mesd LRP chaperone MESD, Danio rerio

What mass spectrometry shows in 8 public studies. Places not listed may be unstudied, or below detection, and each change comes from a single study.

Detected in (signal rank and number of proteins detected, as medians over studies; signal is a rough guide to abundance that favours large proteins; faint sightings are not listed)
retina  #560 of 1300 (1 study)
liver  #1400 of 5200 (1 study)
larval trunk  #1600 of 5700 (1 study)
embryo  #1700 of 5700 (2 studies, 930 to 2400)
sperm  #1800 of 4700 (1 study)
endothelial cells  #1300 of 2000 (1 study)
larva  #2300 of 6000 (1 study)